# Protein abundance in livers of 5-week-old HyD-LIR flox/flox control mice [1-447 of 2237]

Whole livers were taken from 5-week-old mice that carry a Cre-dependent HyD-LIR-Venus transgene but no Cre recombinase, so the probe is not expressed. These animals serve as the control for mice in which the probe, a blocker of selective autophagy, is switched on in hepatocytes.

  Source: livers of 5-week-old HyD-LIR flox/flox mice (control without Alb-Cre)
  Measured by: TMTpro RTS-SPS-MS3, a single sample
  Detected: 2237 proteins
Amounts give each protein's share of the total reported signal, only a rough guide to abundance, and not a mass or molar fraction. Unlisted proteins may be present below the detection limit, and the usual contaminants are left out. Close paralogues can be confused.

rank	symbol	abundance (%)
1	Cps1	1.1
2	Cyp2e1	0.64
3	Aldob	0.49
4	Plec	0.4
5	Pygl	0.4
6	Acox1	0.39
7	Pc	0.38
8	Mdh1	0.37
9	Sardh	0.37
10	Asl	0.37
11	Glud1	0.36
12	Flnb	0.33
13	Krt18	0.33
14	Ahcy	0.33
15	Fbp1	0.32
16	Atp5f1b	0.3
17	Hdlbp	0.3
18	Krt8	0.29
19	Ass1	0.28
20	Cat	0.27
21	Hsp90b1	0.26
22	Cyp2c29	0.26
23	Alb	0.26
24	Hspa5	0.26
25	Selenbp1	0.24
26	Ugt2a3	0.24
27	Eef1a1	0.24
28	Otc	0.23
29	Atp1a1	0.23
30	Idh1	0.23
31	Cltc	0.23
32	Snd1	0.22
33	Atp5f1a	0.22
34	Rps10	0.22
35	Cyp1a2	0.22
36	Actn4	0.22
37	Rrbp1	0.22
38	Ftcd	0.22
39	Acat1	0.22
40	Sucla2	0.21
41	Uroc1	0.21
42	Fasn	0.2
43	Aldh1l1	0.2
44	Hspa8	0.2
45	Dcxr	0.2
46	Scp2	0.2
47	Sptan1	0.2
48	Sec63	0.2
49	Lrp1	0.19
50	Slc25a13	0.19
51	Aox3	0.19
52	Ufl1	0.19
53	Gnb1	0.19
54	Tf	0.19
55	Cyp2c50	0.19
56	Copg1	0.19
57	Myh9	0.19
58	Ephx2	0.19
59	Tkfc	0.19
60	Dars1	0.19
61	Cyp2d10	0.19
62	Rpl13a	0.18
63	Usp9x	0.18
64	Pzp	0.18
65	Eno1	0.18
66	Fgb	0.18
67	Pdcd6ip	0.18
68	Cct6a	0.18
69	Hba	0.18
70	Acaa2	0.18
71	Ywhae	0.18
72	Hspd1	0.18
73	Lonp1	0.18
74	Pdia4	0.18
75	Bhmt	0.17
76	Lap3	0.17
77	Shmt1	0.17
78	Atp5pb	0.17
79	Mttp	0.17
80	Aass	0.17
81	Cpt2	0.17
82	Sptbn1	0.17
83	Ldha	0.17
84	Actb	0.17
85	Rgn	0.17
86	Hspa9	0.17
87	Lta4h	0.17
88	Nqo2	0.17
89	Oplah	0.16
90	Eci1	0.16
91	Uox	0.16
92	Gstz1	0.16
93	Acsl1	0.16
94	Ca3	0.16
95	Rpl5	0.16
96	Acox2	0.16
97	Acly	0.16
98	Atp5pd	0.16
99	Dcakd	0.16
100	Fech	0.16
101	Tln1	0.16
102	Dsp	0.16
103	Pgm1	0.16
104	Pbld1	0.16
105	Pgk1	0.15
106	Gapdh	0.15
107	Echdc3	0.15
108	Slc27a2	0.15
109	Dmgdh	0.15
110	Aco2	0.15
111	Ces1e	0.15
112	Ttc38	0.15
113	Arhgap35	0.15
114	Eef2	0.15
115	Tst	0.15
116	Diaph1	0.14
117	Serbp1	0.14
118	Aldh1a1	0.14
119	Eppk1	0.14
120	Rpl3	0.14
121	Fgg	0.14
122	Slc27a5	0.14
123	Ap2a2	0.14
124	Dync1h1	0.14
125	Rpsa	0.14
126	Mup17	0.14
127	Tufm	0.14
128	Hadha	0.14
129	Hgd	0.14
130	Ces2a	0.14
131	Caprin1	0.14
132	Adi1	0.14
133	Gdi2	0.14
134	Eftud2	0.14
135	Gsta3	0.13
136	Rai14	0.13
137	Aadac	0.13
138	P4hb	0.13
139	Ilf2	0.13
140	Dpp3	0.13
141	Crot	0.13
142	Cyp7b1	0.13
143	Pcca	0.13
144	Lrpprc	0.13
145	Nudt7	0.13
146	Gcn1	0.13
147	Adk	0.13
148	Fkbp4	0.13
149	Serpina3k	0.13
150	Aldh2	0.13
151	Cyp2d9	0.13
152	Macf1	0.13
153	Aldh1a7	0.13
154	Trap1	0.13
155	Rdx	0.13
156	Tubb4b	0.13
157	Eif3a	0.13
158	Cfh	0.13
159	Adh1	0.13
160	Suclg1	0.13
161	Stxbp3	0.12
162	Ola1	0.12
163	Myh10	0.12
164	Apob	0.12
165	Cbs	0.12
166	Gpd1	0.12
167	Cse1l	0.12
168	Hsd17b4	0.12
169	Stip1	0.12
170	Gstp1	0.12
171	Copb2	0.12
172	Hpx	0.12
173	Syncrip	0.12
174	Aadat	0.12
175	Dhfr	0.12
176	Mylk	0.12
177	Eif3b	0.12
178	Ganab	0.12
179	Eprs1	0.12
180	Sult2a8	0.12
181	Hnrnpu	0.12
182	Lmna	0.12
183	Suclg2	0.12
184	Clpx	0.12
185	Tpp2	0.12
186	Apoa1	0.12
187	Kmo	0.12
188	Maob	0.12
189	Mars1	0.12
190	Fh	0.11
191	Eif4a1	0.11
192	Acad11	0.11
193	Cpped1	0.11
194	Gapvd1	0.11
195	Sec16a	0.11
196	Ddx3y	0.11
197	Arg1	0.11
198	Mrpl37	0.11
199	Pdia3	0.11
200	Msn	0.11
201	Acot1	0.11
202	Ilf3	0.11
203	Ap2b1	0.11
204	Ranbp2	0.11
205	Cyb5a	0.11
206	Lin7c	0.11
207	Mthfd1	0.11
208	Gpt2	0.11
209	H2-K1	0.11
210	Rnf213	0.11
211	Pik3c2a	0.11
212	Ddx46	0.11
213	Psmc1	0.11
214	Ighg1	0.11
215	Hnrnpa2b1	0.11
216	Akr1c6	0.11
217	Prpf8	0.11
218	Ppia	0.11
219	Tpi1	0.11
220	Pip4k2b	0.11
221	Prdx1	0.11
222	Pecr	0.11
223	Uqcrc2	0.1
224	Tsg101	0.1
225	Actn1	0.1
226	Septin7	0.1
227	Pfas	0.1
228	Vim	0.1
229	Psma7	0.1
230	Eif2s3y	0.1
231	Mrps31	0.1
232	Abcc2	0.1
233	Gulo	0.1
234	Rplp0	0.1
235	Hsp90ab1	0.1
236	Cisd1	0.099
237	Vdac3	0.099
238	Tuba1c	0.098
239	Taok3	0.098
240	Nsun2	0.097
241	Lima1	0.097
242	Plg	0.097
243	Pck1	0.097
244	Eps15l1	0.096
245	Sec31a	0.096
246	Eif2a	0.096
247	Psmb2	0.096
248	Rps3	0.095
249	Uggt1	0.094
250	Dpp4	0.094
251	Esd	0.094
252	Aco1	0.094
253	Prodh	0.094
254	Got2	0.093
255	Acsm1	0.093
256	Tardbp	0.093
257	Afm	0.092
258	Slc25a21	0.092
259	Il1rap	0.092
260	Fah	0.092
261	Impa1	0.091
262	Anxa5	0.09
263	Rps4x	0.09
264	Snrnp70	0.09
265	Ctnnd1	0.09
266	Sptb	0.09
267	Ndufa10	0.089
268	Cct5	0.089
269	Qdpr	0.089
270	Kif5b	0.089
271	Apoa5	0.088
272	Gnmt	0.088
273	Apool	0.088
274	Ak3	0.088
275	C3	0.087
276	Rpn1	0.087
277	Hibch	0.087
278	Rsu1	0.087
279	Hyou1	0.086
280	Pon1	0.086
281	Hsd17b6	0.086
282	Cmbl	0.086
283	Sntb1	0.086
284	Gcdh	0.086
285	Nit2	0.085
286	Mdh2	0.085
287	Gls2	0.085
288	Calr	0.085
289	Abce1	0.085
290	Nsf	0.085
291	Clint1	0.085
292	Etfdh	0.085
293	Ehhadh	0.085
294	Ddx19a	0.085
295	Pipox	0.084
296	Lactb	0.084
297	Naa10	0.084
298	Ptprf	0.084
299	Gldc	0.084
300	Hspa4	0.084
301	Psmd1	0.084
302	Atic	0.083
303	Ces1d	0.083
304	Tbl2	0.083
305	Adh5	0.083
306	Cyp2u1	0.083
307	Cct8	0.083
308	Plpbp	0.082
309	Ndufv2	0.082
310	Nono	0.082
311	Smc1a	0.082
312	Myo1b	0.082
313	Rpl10a	0.082
314	Ndufa9	0.082
315	Dera	0.082
316	Mtarc2	0.081
317	Pccb	0.081
318	Rangap1	0.08
319	Eif4g2	0.08
320	Adhfe1	0.08
321	Shtn1	0.08
322	Ank1	0.08
323	Blmh	0.08
324	Pacsin2	0.079
325	Atp13a1	0.079
326	Hpd	0.079
327	Etf1	0.079
328	Cul5	0.078
329	Dhdh	0.078
330	Qars1	0.078
331	Gart	0.078
332	Aifm1	0.078
333	Ppm1a	0.078
334	Rmnd5a	0.077
335	Tmt1b	0.077
336	Htatsf1	0.077
337	Echdc1	0.077
338	Rap1a	0.077
339	Wdr1	0.077
340	Copb1	0.077
341	Hnrnpf	0.076
342	Sod1	0.076
343	Pdhb	0.076
344	Por	0.076
345	Gc	0.076
346	Psmb5	0.076
347	Acat2	0.076
348	Mccc2	0.076
349	Fmo5	0.076
350	Opa1	0.076
351	Vps33a	0.076
352	Pkm	0.076
353	Egfr	0.076
354	Tfam	0.075
355	Rpl21	0.075
356	Rida	0.075
357	Copa	0.075
358	Idh3a	0.075
359	Map2k2	0.075
360	Hectd1	0.075
361	Pisd	0.074
362	Lman1	0.074
363	Ppa1	0.074
364	Aldh9a1	0.074
365	Dhx9	0.074
366	Fabp1	0.074
367	Vapa	0.074
368	Oxr1	0.074
369	Ubtf	0.074
370	Vcp	0.074
371	Rps27a	0.074
372	Numa1	0.074
373	Dnajc3	0.074
374	Cryzl2	0.073
375	Amdhd1	0.073
376	Acsf2	0.073
377	Gys2	0.073
378	Haao	0.073
379	Ces1	0.073
380	Anxa6	0.072
381	Fkbp3	0.072
382	Ptcd3	0.072
383	Sfxn5	0.072
384	Dglucy	0.072
385	B2m	0.072
386	Emc2	0.072
387	Vcl	0.072
388	Aldh4a1	0.071
389	Prdx3	0.071
390	Mrps35	0.071
391	Abcb11	0.071
392	Macroh2a1	0.071
393	Psmd12	0.071
394	Bzw2	0.071
395	Cask	0.071
396	Nampt	0.07
397	Fhip2a	0.07
398	Ivd	0.07
399	Nars1	0.07
400	Aldh7a1	0.07
401	Cbr4	0.07
402	Pik3ap1	0.07
403	Cpox	0.07
404	Papss2	0.07
405	A1cf	0.07
406	Yars1	0.07
407	Bphl	0.07
408	Ahsa1	0.069
409	Nherf1	0.069
410	Dpysl2	0.069
411	Pdia5	0.068
412	Serpina1a	0.068
413	Dnajc11	0.068
414	Aars1	0.068
415	Hint1	0.068
416	Dnm2	0.068
417	Ugp2	0.068
418	Ak2	0.067
419	Cluh	0.067
420	Iigp1	0.067
421	Eif4g1	0.067
422	Colgalt1	0.067
423	Cdkn2aip	0.067
424	Nipsnap1	0.067
425	Set	0.067
426	Uba1	0.066
427	Ndufb9	0.066
428	Iqgap2	0.066
429	Rpl19	0.066
430	Auh	0.066
431	Erap1	0.066
432	Cand1	0.066
433	Sri	0.066
434	Mtus1	0.066
435	Cct3	0.066
436	Acadvl	0.066
437	Ascc3	0.065
438	Amacr	0.065
439	Parp9	0.065
440	Myo1d	0.065
441	Mtdh	0.065
442	Upf1	0.065
443	Thbs1	0.065
444	Rufy3	0.065
445	Enpep	0.065
446	Ptbp3	0.065
447	Gamt	0.065

The most abundant proteins are classic hepatocyte enzymes, including carbamoyl-phosphate synthase 1 and other urea cycle enzymes (argininosuccinate lyase and synthase, ornithine transcarbamylase), cytochrome P450 2E1 and aldolase B. Values are each protein's share of the total protein signal, not absolute amounts.